# Wbp2 (WW domain-binding protein 2), Cricetulus griseus [G3HTV2]

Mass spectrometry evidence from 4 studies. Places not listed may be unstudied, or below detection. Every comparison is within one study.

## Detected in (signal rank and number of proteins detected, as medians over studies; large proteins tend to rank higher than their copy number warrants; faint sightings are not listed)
  CHO cells — rank 660 of 1100 (1 study)
  CHO-K1 cells — rank 2300 of 4400 (3 studies, 1800 to 3600)
  CHO-K1GS cells — rank 2500 of 4700 (1 study)